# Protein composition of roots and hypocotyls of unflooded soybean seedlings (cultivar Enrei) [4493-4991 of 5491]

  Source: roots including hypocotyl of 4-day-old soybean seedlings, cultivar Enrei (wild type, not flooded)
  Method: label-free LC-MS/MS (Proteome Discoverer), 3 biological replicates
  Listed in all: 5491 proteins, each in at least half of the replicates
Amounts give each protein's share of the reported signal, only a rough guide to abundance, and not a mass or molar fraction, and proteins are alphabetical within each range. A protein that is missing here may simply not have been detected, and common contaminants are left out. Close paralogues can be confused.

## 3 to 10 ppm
BZIP51 (BZIP domain-containing protein); C4H1 (Trans-cinnamate 4-monooxygenase); C6SVA7 (Glucosamine 6-phosphate N-acetyltransferase); C6SWI7 (UBC core domain-containing protein); C6SX10 (Mitochondrial fission 1 protein); C6T4G2 (Succinate dehydrogenase assembly factor 2, mitochondrial); C6T4T6 (Thioredoxin domain-containing protein); C6T6Y4 (C3H1-type domain-containing protein); C6T759 (Secretory carrier-associated membrane protein); C6T7J2 (Vesicle-associated membrane protein 714); C6T7L8 (Transmembrane protein); C6T8H4 (Hydrolase_4 domain-containing protein); C6T987 (CMP-sialic acid transporter 3); C6T9X1 (Protein phosphatase 1 regulatory subunit pprA); C6TAT4 (Tudor domain-containing protein); C6TB75 (Procollagen-proline 4-dioxygenase); C6TB76 (Protein-serine/threonine phosphatase); C6TBH9 (Phosphatase); C6TBR0 (Xanthoxin dehydrogenase); C6TC69 (Fe2OG dioxygenase domain-containing protein); C6THU1 (Uncharacterized protein); C6TIG0 (Endoplasmic reticulum vesicle transporter C-terminal domain-containing protein); C6TJ03 (Peptidylprolyl isomerase); C6TJ65 (Uncharacterized protein); C6TJZ9 (Cupin type-1 domain-containing protein); C6TKH1 (Uncharacterized protein); C6TL70 (Peroxidase); C6TLE0 (DUF3700 domain-containing protein); C6TMQ0 (UGT79B129).
C6TNT8 (UDP-glucose 4-epimerase); cas (Extracellular Ca2+ sensing receptor); CHR4 (Aldo_ket_red domain-containing protein); CYP16 (Peptidylprolyl isomerase); DGK7 (diacylglycerol kinase); DHAR3 (DHAR class glutathione S-transferase); eIF4E1 (Eukaryotic translation initiation factor 4E-1); FER2-1 (Ferritin); GLYMA_02G054800 (5-proFAR isomerase); GLYMA_02G242700 (Leucine-rich repeat-containing N-terminal plant-type domain-containing protein); GLYMA_02G244400 (Protein kinase domain-containing protein); GLYMA_02G310900 (SSD domain-containing protein); GLYMA_04G003200 (Aquaporin PIP2-1); GLYMA_04G174800 (Plasma membrane ATPase); GLYMA_04G221900 (S1 motif domain-containing protein); GLYMA_05G141900 (Ornithine aminotransferase); GLYMA_05G222900 (AMP_N domain-containing protein); GLYMA_08G008000 (ANK_REP_REGION domain-containing protein); GLYMA_08G022300 (Endoglucanase); GLYMA_08G042400 (AA_TRNA_LIGASE_II domain-containing protein); GLYMA_08G348000 (Hexosyltransferase); GLYMA_09G114600 (Uncharacterized protein); GLYMA_10G046100 (Pectate lyase); GLYMA_10G102900 (Arginyl-tRNA synthetase); GLYMA_10G137800 (Protein translocase subunit SecA); GLYMA_10G176400 (SHSP domain-containing protein); GLYMA_10G230000 (Uncharacterized protein); GLYMA_11G016200 (Cytochrome P450 97B2); GLYMA_11G193800 (Carboxypeptidase).
GLYMA_12G086800 (Acid phosphatase); GLYMA_13G064600 (DUF7906 domain-containing protein); GLYMA_15G006300 (EF-hand domain-containing protein); GLYMA_15G163500 (Peroxidase); GLYMA_15G192800 (Uncharacterized protein); GLYMA_15G209000 (Large ribosomal subunit protein uL13c); GLYMA_17G045100 (Component of oligomeric Golgi complex 3); GLYMA_17G064600 (4-coumarate:coenzyme A ligase); GLYMA_17G242000 (non-specific serine/threonine protein kinase); GLYMA_18G201300 (SGNH_hydro domain-containing protein); GLYMA_19G122900 (RRM domain-containing protein); GLYMA_19G223400 (WD_REPEATS_REGION domain-containing protein); GLYMA_20G192200 (Malate dehydrogenase); GmATG3a (Autophagy-related protein 3); GmIF7GT1 (Isoflavone 7-O-glucosyltransferase 1); GSTU27 (Tau class glutathione S-transferase); HDA14 (Histone deacetylase); HIR1 (PHB domain-containing protein); IQD14 (DUF4005 domain-containing protein); LOC100037476 (Starch synthase, chloroplastic/amyloplastic); LOC100137078 (Uncharacterized protein); LOC100170727 (L-ascorbate peroxidase); LOC100305453 (Dhs1); LOC100305609 (Trafficking protein particle complex II-specific subunit 120 homolog); LOC100305623 (PUA domain-containing protein); LOC100306198 (SWIB domain-containing protein); LOC100306352 (U6 snRNA-associated Sm-like protein LSm1); LOC100306615 (ANK_REP_REGION domain-containing protein); LOC100306673 (TRAF-type domain-containing protein).
LOC100499893 (Peptide-methionine (R)-S-oxide reductase); LOC100500273 (HD domain-containing protein); LOC100500321 (Dolichol-phosphate mannosyltransferase subunit 1); LOC100500545 (Usp domain-containing protein); LOC100527260 (Uncharacterized protein); LOC100527657 (Uncharacterized protein); LOC100775521 (L-ascorbate oxidase); LOC100775670 (CS domain-containing protein); LOC100776104 (Subtilisin-like protease SBT2.6); LOC100776447 (Uncharacterized protein); LOC100776740 (Hydroxyproline O-arabinosyltransferase-like domain-containing protein); LOC100776931 (Glutamine amidotransferase type-1 domain-containing protein); LOC100777056 (Cytochrome c domain-containing protein); LOC100777151 (Enhancer of mRNA-decapping protein 4 WD40 repeat region domain-containing protein); LOC100777257 (Protein MON2 homolog); LOC100777342 (GalP_UDP_transf domain-containing protein); LOC100777370 (Peptidase S54 rhomboid domain-containing protein); LOC100777663 (Glyco_18 domain-containing protein); LOC100777738 (Dilute domain-containing protein); LOC100778142 (Tim44 domain-containing protein); LOC100778244 (Biotin carboxyl carrier protein of acetyl-CoA carboxylase); LOC100778506 (Aconitate hydratase); LOC100778824 (Methyltransferase); LOC100778886 (ALOG domain-containing protein); LOC100779176 (Glycosyltransferase); LOC100780069 (Serine carboxypeptidase-like 19); LOC100780430 (Xpo1 domain-containing protein); LOC100780697 (DUF3700 domain-containing protein); LOC100780997 (Nck-associated protein 1).
LOC100781113 (indole-3-acetaldehyde oxidase); LOC100781147 (PPR_long domain-containing protein); LOC100781480 (GYF_2 domain-containing protein); LOC100781621 (G-patch domain-containing protein); LOC100782139 (Peptidase A1 domain-containing protein); LOC100782682 (Hyccin); LOC100782700 (Metal-nicotianamine transporter YSL6); LOC100782808 (RRM domain-containing protein); LOC100783091 (Amine oxidase); LOC100783191 (Tr-type G domain-containing protein); LOC100783494 (tRNA-dihydrouridine(47) synthase); LOC100783594 (Branched-chain-amino-acid aminotransferase); LOC100784141 (Sec3-PIP2_bind domain-containing protein); LOC100784152 (Peroxin-14); LOC100784286 (CNNM transmembrane domain-containing protein); LOC100784318 (Legumain prodomain domain-containing protein); LOC100784402 (Protein kinase domain-containing protein); LOC100784911 (Protein odr-4 homolog); LOC100785014 (Dynamin-related protein 3A); LOC100785131 (VHS domain-containing protein); LOC100785371 (Cytochrome b561 and DOMON domain-containing protein); LOC100785569 (non-specific serine/threonine protein kinase); LOC100785768 (Calcium-transporting ATPase); LOC100786788 (eRF1_1 domain-containing protein); LOC100786833 (mRNA-decapping enzyme-like protein); LOC100786941 (Serine/threonine-protein phosphatase 2A 55 kDa regulatory subunit B); LOC100787098 (3-isopropylmalate dehydratase); LOC100787154 (Cysteine proteinase); LOC100787842 (AUGMIN subunit 7).
LOC100787940 (Carboxypeptidase); LOC100787962 (DUF1681 domain-containing protein); LOC100787992 (26S proteasome regulatory subunit RPN11); LOC100788577 (3'-5' exonuclease domain-containing protein); LOC100788752 (CBS domain-containing protein); LOC100789058 (Serine/threonine-protein phosphatase 2A 55 kDa regulatory subunit B); LOC100789468 (Inositol-1,4,5-trisphosphate 5-phosphatase); LOC100789613 (Uncharacterized protein); LOC100789793 (WD_REPEATS_REGION domain-containing protein); LOC100790030 (Glabrous enhancer-binding protein-like DBD domain-containing protein); LOC100790130 (Protein farnesyltransferase/geranylgeranyltransferase type-1 subunit alpha); LOC100790490 (Serine/threonine-protein phosphatase); LOC100790623 (Aldo_ket_red domain-containing protein); LOC100790745 (non-specific serine/threonine protein kinase); LOC100791121 (Beta-glucosidase); LOC100791148 (Stress-response A/B barrel domain-containing protein); LOC100791450 (HECT domain-containing protein); LOC100791970 (THO1-MOS11 C-terminal domain-containing protein); LOC100792493 (ATP phosphoribosyltransferase); LOC100792549 (HTH La-type RNA-binding domain-containing protein); LOC100793231 (Glutamate dehydrogenase); LOC100793496 (Histidinol dehydrogenase, chloroplastic); LOC100794098 (AAA domain-containing protein); LOC100794335 (Oxysterol-binding protein); LOC100794435 (TGc domain-containing protein); LOC100794568 (non-specific serine/threonine protein kinase); LOC100794816 (Fe2OG dioxygenase domain-containing protein); LOC100795313 (Protein transport protein Sec61 subunit beta); LOC100795532 (FGGY carbohydrate kinase domain-containing protein).
LOC100795836 (Plasma membrane ATPase); LOC100795899 (Uncharacterized protein); LOC100795926 (AMP-binding domain-containing protein); LOC100796047 (Annexin); LOC100796156 (RRM domain-containing protein); LOC100796658 (Protein kinase domain-containing protein); LOC100796816 (Kinesin motor domain-containing protein); LOC100797117 (TPT domain-containing protein); LOC100798198 (CULLIN_2 domain-containing protein); LOC100798626 (CTP_transf_like domain-containing protein); LOC100798721 (ABC transporter domain-containing protein); LOC100799043 (65-kDa microtubule-associated protein 6); LOC100799082 (RNA helicase); LOC100799118 (Protein kinase domain-containing protein); LOC100799271 (Uncharacterized protein); LOC100799486 (Flavin-containing monooxygenase); LOC100799842 (Peroxygenase 5); LOC100800422 (Non-specific serine/threonine protein kinase); LOC100800771 (CTLH domain-containing protein); LOC100800826 (5'-nucleotidase); LOC100800861 (RNA helicase); LOC100800877 (RRM domain-containing protein); LOC100800885 (2,4-dienoyl-CoA reductase [(3E)-enoyl-CoA-producing]); LOC100800927 (WD_REPEATS_REGION domain-containing protein); LOC100800982 (Branchpoint-bridging protein); LOC100801094 (Endosulphine); LOC100801231 (Pectinesterase); LOC100801285 (Gnk2-homologous domain-containing protein); LOC100801342 (IPPc domain-containing protein).
LOC100801952 (Protein kinase domain-containing protein); LOC100802586 (tRNA pseudouridine synthase); LOC100802768 (Protein kinase domain-containing protein); LOC100803441 (GYF domain-containing protein); LOC100803601 (Nuclear matrix constituent protein 1-like protein); LOC100803824 (AAA domain-containing protein); LOC100803941 (Uncharacterized protein); LOC100804203 (CHD3-type chromatin-remodeling factor PICKLE); LOC100804529 (Prohibitin); LOC100804608 (DUF1682 family protein); LOC100804632 (DHO_dh domain-containing protein); LOC100804648 (Alba domain-containing protein); LOC100804743 (AAA domain-containing protein); LOC100804845 (TOG domain-containing protein); LOC100805179 (Peptidase S54 rhomboid domain-containing protein); LOC100805259 (J domain-containing protein); LOC100805403 (Methyltransferase); LOC100805899 (IST1-like protein); LOC100806107 (Glucose-6-phosphate 1-dehydrogenase); LOC100806355 (PUA domain-containing protein); LOC100806401 (START domain-containing protein); LOC100806586 (Secretory carrier-associated membrane protein); LOC100806800 (Fe2OG dioxygenase domain-containing protein); LOC100807065 (Biotin carboxyl carrier protein of acetyl-CoA carboxylase); LOC100807107 (AIG1-type G domain-containing protein); LOC100807514 (EGF_CA domain-containing protein); LOC100807531 (EF-hand domain-containing protein); LOC100807600 (VID27 domain-containing protein); LOC100808044 (Flap endonuclease 1).
LOC100808218 (Uncharacterized protein); LOC100808400 (Tryptophan synthase); LOC100808482 (Sucrose synthase); LOC100809293 (Uncharacterized protein); LOC100809322 (Large ribosomal subunit protein uL1c); LOC100809385 (Dynamin GTPase); LOC100809394 (UDP-glucose 4-epimerase); LOC100809410 (Mitochondrial adenine nucleotide transporter ADNT1); LOC100809691 (Protein ATEB1 homolog 2); LOC100809788 (Enoyl-CoA hydratase); LOC100810061 (TraB family protein); LOC100810326 (Uncharacterized protein); LOC100810341 (NAD(P)-bd_dom domain-containing protein); LOC100810568 ((1->3)-beta-glucan endohydrolase); LOC100810730 (Glutamyl-tRNA synthetase); LOC100810931 (AIG1-type G domain-containing protein); LOC100811130 (S-adenosylmethionine transporter); LOC100811137 (Uncharacterized protein); LOC100811432 (Peroxidase); LOC100811550 (3-hydroxyisobutyryl-CoA hydrolase); LOC100811589 (Eukaryotic translation initiation factor 2A); LOC100811948 (Ubiquitin-like domain-containing protein); LOC100811998 (Protein RETICULATA-RELATED 4, chloroplastic); LOC100812074 (NAD(P)-bd_dom domain-containing protein); LOC100812165 (G3BP-like protein); LOC100812530 (Methyltransferase); LOC100812632 (Peptidylprolyl isomerase); LOC100812787 (RNA uridylyltransferase); LOC100812919 (NAB domain-containing protein).
LOC100812963 (COP1-interacting protein 7); LOC100813179 (Aminopeptidase); LOC100813188 (GYF domain-containing protein); LOC100813194 (Beta-glucosidase); LOC100813239 (RRM domain-containing protein); LOC100813322 (RWD domain-containing protein); LOC100813856 (SAM-dependent MTase RsmB/NOP-type domain-containing protein); LOC100814030 (Thioredoxin domain-containing protein); LOC100814325 (Thioredoxin domain-containing protein); LOC100814871 (DUF3700 domain-containing protein); LOC100815221 (AP-3 complex subunit delta); LOC100815887 (3-ketoacyl-CoA synthase); LOC100816083 (Hydrolase_4 domain-containing protein); LOC100816157 (non-specific serine/threonine protein kinase); LOC100816336 (tRNA(Phe) (4-demethylwyosine(37)-C(7)) aminocarboxypropyltransferase); LOC100816780 (DUF2012 domain-containing protein); LOC100816975 (RanBD1 domain-containing protein); LOC100817017 (Mg-por_mtran_C domain-containing protein); LOC100817028 (ATP synthase subunit b', chloroplastic); LOC100817449 (Serine/threonine-protein phosphatase); LOC100817460 (Protein kinase domain-containing protein); LOC100817523 (CP-type G domain-containing protein); LOC100817671 (DUF5311 domain-containing protein); LOC100818536 (Glyco_transf_20 domain-containing protein); LOC100818805 (Uncharacterized protein); LOC100819402 (poly(A)-specific ribonuclease); LOC100819424 (Histone deacetylation protein Rxt3); LOC100819691 (Lipase_GDSL domain-containing protein); LOC100819698 (Peptidase A1 domain-containing protein).
LOC102660160 (Uncharacterized protein); LOC102666594 (C2 domain-containing protein); LOC106794093 (Lipoxygenase); LOC732543 (Gamma-tocopherol methyltransferase); OAS-TL7 (Cysteine synthase); PHYA2 (Phytochrome A-2); PM39 (Low-temperature-induced 65 kDa protein); Q39828 (Dynamin-related protein 5A); RAR1-2 (Cysteine and histidine-rich domain-containing protein RAR1); SCHI (Chilling-induced protein); TIL' (Temperature-induced lipocalin); WBb225L1.16 (WBb225L1.16 protein); WBb225L1.7 (DNA helicase).

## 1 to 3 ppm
A0A024FRL5 (Glycosyltransferase); C6SZ34 (DUF1068 domain-containing protein); C6T056 (Uncharacterized protein); C6T274 (1,2-dihydroxy-3-keto-5-methylthiopentene dioxygenase); C6T851 (GPN-loop GTPase); C6TD25 (Reticulon-like protein); C6TDB5 (Peptidyl-prolyl cis-trans isomerase); C6TIW0 (Fructose-bisphosphate aldolase); C6TLJ4 (Shikimate kinase); C6TNB8 (Fe2OG dioxygenase domain-containing protein); CDPK-GAMMA (Calcium-dependent protein kinase); ERS1 (Ethylene receptor); GLYMA_02G287000 (Peroxisomal and mitochondrial division factor 2); GLYMA_03G137900 (galactinol--sucrose galactosyltransferase); GLYMA_03G143700 (3,9-dihydroxypterocarpan 6A-monooxygenase); GLYMA_05G123500 (Protein kinase domain-containing protein); GLYMA_05G153200 (Chalcone synthase); GLYMA_05G219800 (Trehalase); GLYMA_05G221600 (ABC transporter domain-containing protein); GLYMA_08G025900 (ER-binding immunoglobulin protein BIP2); GLYMA_08G223200 (RRM domain-containing protein); GLYMA_08G354200 (Transmembrane protein); GLYMA_09G188600 (Cell wall hydroxyproline-rich glycoprotein); GLYMA_10G120900 (Ubiquitinyl hydrolase 1); GLYMA_11G095500 (Beta-adaptin-like protein); GLYMA_11G198300 (Uncharacterized protein); GLYMA_12G035900 (2-(3-amino-3-carboxypropyl)histidine synthase subunit 1); GLYMA_13G027800 (Ubiquitinyl hydrolase 1).
GLYMA_15G243300 (11-oxo-beta-amyrin 30-oxidase); GLYMA_17G015200 (Patatin); GLYMA_17G027700 (3-hydroxyacyl-CoA dehydrogenase); GLYMA_17G259200 (Vacuolar protein sorting-associated protein 35); GLYMA_18G073400 (Uridine kinase); GLYMA_19G245900 (Amine oxidase domain-containing protein); HOP1 (Hsp70-Hsp90 organizing protein 1); LOC100305730 (TCTP domain-containing protein); LOC100306266 (30S ribosomal protein 3, chloroplastic); LOC100306378 (2-C-methyl-D-erythritol 2,4-cyclodiphosphate synthase); LOC100306543 (p53 and DNA damage-regulated protein 1); LOC100527890 (PH domain-containing protein); LOC100775931 (Uncharacterized protein); LOC100776242 (Dihydrolipoamide acetyltransferase component of pyruvate dehydrogenase complex); LOC100776273 (Uncharacterized protein); LOC100776762 (Cell division cycle protein 48 homolog); LOC100776835 (SUI1 domain-containing protein); LOC100776968 (Uncharacterized protein); LOC100776992 (Nuclear pore complex protein NUP58); LOC100777112 (Mitochondrial import inner membrane translocase subunit TIM23); LOC100777146 (PHD-type domain-containing protein); LOC100777329 (Mitochondrial 28S ribosomal protein S34); LOC100777777 (DFP domain-containing protein); LOC100777799 (Rab-GAP TBC domain-containing protein); LOC100777825 (tRNA (guanine(26)-N(2))-dimethyltransferase); LOC100778112 (50S ribosomal protein L9, chloroplastic); LOC100778173 (non-specific serine/threonine protein kinase); LOC100778352 (ADP,ATP carrier protein).
LOC100778494 (DUF1421 domain-containing protein); LOC100778840 (Uncharacterized protein); LOC100779735 (Long-chain-fatty-acid--CoA ligase); LOC100779958 (C2 domain-containing protein); LOC100780148 (Nucleoporin Nup133/Nup155-like N-terminal domain-containing protein); LOC100781517 (Glycosyltransferase); LOC100781757 (WPP domain-interacting protein); LOC100781806 (UDP-glucose 4-epimerase); LOC100781822 (40S ribosomal protein S26); LOC100781996 (Cellulose synthase); LOC100782093 (FAD-binding PCMH-type domain-containing protein); LOC100782310 (TPR_REGION domain-containing protein); LOC100782619 (Trafficking protein particle complex II-specific subunit 130 homolog); LOC100783179 (TPR_REGION domain-containing protein); LOC100783415 (CCR4-NOT transcription complex subunit 3); LOC100783783 (Nucleosome assembly protein); LOC100783935 (CCR4-NOT transcription complex subunit 1); LOC100784396 (PB1 domain-containing protein); LOC100784473 (RRM domain-containing protein); LOC100784514 (BEACH domain-containing protein); LOC100784738 (CHZ domain-containing protein); LOC100784909 (MPN domain-containing protein); LOC100784989 (M20_dimer domain-containing protein); LOC100785514 (Fe2OG dioxygenase domain-containing protein); LOC100785537 (Nitronate monooxygenase domain-containing protein); LOC100785689 (CBS domain-containing protein); LOC100785741 (Nuclear pore complex protein Nup85); LOC100786241 (Phospholipase D).
LOC100786931 (Protein kinase domain-containing protein); LOC100786997 (Phosphoinositide phospholipase C); LOC100787754 (IU_nuc_hydro domain-containing protein); LOC100787806 (Membrane insertase YidC/Oxa/ALB C-terminal domain-containing protein); LOC100787983 (Glutamyl-tRNA synthetase); LOC100788033 (Protein kinase domain-containing protein); LOC100788184 (Acyl-CoA dehydrogenase IBR3); LOC100789237 (C2 domain-containing protein); LOC100789497 (5'-3' exoribonuclease); LOC100790011 (Mitochondrial glycoprotein); LOC100790092 (Tudor domain-containing protein); LOC100790366 (EF-hand domain-containing protein); LOC100790934 (Phytanoyl-CoA dioxygenase); LOC100792001 (CCZ1/INTU/HSP4 first Longin domain-containing protein); LOC100792725 (Uncharacterized protein); LOC100792747 (Epimerase domain-containing protein); LOC100792819 (Pectin acetylesterase); LOC100792894 (RCC1-like domain-containing protein); LOC100793234 (TPR_REGION domain-containing protein); LOC100793284 (ADP,ATP carrier protein); LOC100793418 (J domain-containing protein); LOC100793519 (Rubisco accumulation factor 1 C-terminal domain-containing protein); LOC100793600 (Uncharacterized protein); LOC100793764 (Vacuolar proton pump subunit B); LOC100793831 (AMP deaminase); LOC100794097 (RRM domain-containing protein); LOC100794184 (Uncharacterized protein); LOC100794221 (Glycosyltransferase).
LOC100794266 (xyloglucan 6-xylosyltransferase); LOC100794483 (Bac_surface_Ag domain-containing protein); LOC100795577 (Serine decarboxylase); LOC100795585 (Gamma-tubulin complex component); LOC100795756 (RNA helicase); LOC100796096 (Glycosyltransferase); LOC100796721 (Endo-1,3(4)-beta-glucanase); LOC100796785 (CBM20 domain-containing protein); LOC100796862 (Uncharacterized protein); LOC100797033 (UDP-arabinopyranose mutase 5); LOC100797376 (Transmembrane protein); LOC100797553 (AB hydrolase-1 domain-containing protein); LOC100797586 (RING-type domain-containing protein); LOC100798233 (Non-specific serine/threonine protein kinase); LOC100798286 (BAG domain-containing protein); LOC100798507 (Phosphatidylinositol-specific phospholipase C X domain-containing protein); LOC100798553 (Methyltransferase PMT26); LOC100798835 (AAA domain-containing protein); LOC100799668 (TOG domain-containing protein); LOC100799999 (ATP-dependent RNA helicase); LOC100800121 (Pantothenate kinase 2); LOC100800133 (LisH domain-containing protein); LOC100800667 (Microtubule-associated protein 70-2); LOC100801209 (SAICAR synthetase); LOC100801408 (40S ribosomal protein S15); LOC100801754 (Tyrosinase copper-binding domain-containing protein); LOC100801779 (Glycosyltransferase 2-like domain-containing protein); LOC100801853 (Nucleoporin Nup88).
LOC100802323 (Aldo_ket_red domain-containing protein); LOC100802339 (Equilibrative nucleoside transporter 1); LOC100802610 (PCI domain-containing protein); LOC100803164 (Phytocyanin domain-containing protein); LOC100803466 (Uncharacterized protein); LOC100803823 (Uncharacterized protein); LOC100804273 (PRA1 family protein); LOC100804501 (HECT domain-containing protein); LOC100804711 (Vacuolar protein sorting-associated protein 41 homolog); LOC100804847 (Subtilisin-like protease); LOC100804854 (CCR4-NOT transcription complex subunit 11); LOC100805415 (FKBP12-interacting protein of 37 kDa); LOC100805910 (VASt domain-containing protein); LOC100806071 (Microtubule-associated protein MAP65-1a); LOC100806101 (L-ascorbate peroxidase); LOC100806519 (Arf-GAP domain-containing protein); LOC100806748 (Alpha-mannosidase); LOC100806783 (Uncharacterized protein); LOC100806848 (Dolichyl-diphosphooligosaccharide--protein glycosyltransferase 48 kDa subunit); LOC100807221 (Peptidase A1 domain-containing protein); LOC100807223 (C2 NT-type domain-containing protein); LOC100807900 (Protein geranylgeranyltransferase type II); LOC100808790 (40S ribosomal protein S26); LOC100808791 (Glucose-1-phosphate adenylyltransferase); LOC100809091 (Uncharacterized protein); LOC100809242 (Heme-binding protein 2-like); LOC100810042 (Clp ATPase C-terminal domain-containing protein); LOC100810550 (SCD domain-containing protein).
LOC100811494 (t-SNARE coiled-coil homology domain-containing protein); LOC100812000 (Carboxypeptidase); LOC100812276 (Uncharacterized protein); LOC100812902 (Protein WEAK CHLOROPLAST MOVEMENT UNDER BLUE LIGHT 1); LOC100812978 (PABS domain-containing protein); LOC100813259 (BSD domain-containing protein); LOC100814188 (Protein kinase domain-containing protein); LOC100814193 (O-phosphoserine phosphohydrolase); LOC100814454 (Lipase_3 domain-containing protein); LOC100814531 (Purple acid phosphatase); LOC100815405 (Deubiquitinating enzyme MINDY-3); LOC100815496 (zinc_ribbon_10 domain-containing protein); LOC100816199 (BTB/POZ domain-containing protein NPY2); LOC100816268 (Ras-related protein Rab11C); LOC100816315 (UDP-arabinopyranose mutase); LOC100817096 (Component of oligomeric Golgi complex 2); LOC100817241 (COP1-interacting protein 7); LOC100818018 (DUF1681 domain-containing protein); LOC100818210 (Pyr_redox_2 domain-containing protein); LOC100818481 (Histidine kinase); LOC100818786 (Thaumatin-like protein); LOC100819102 (Protein kinase domain-containing protein); LOC100819969 (Protein kinase domain-containing protein); LOC121175278 (LRRNT_2 domain-containing protein); MIPS3 (Inositol-3-phosphate synthase); PIP2-8 (Uncharacterized protein); SNAP14 (Uncharacterized protein); WBb98N11.19 (WBb98N11.19 protein).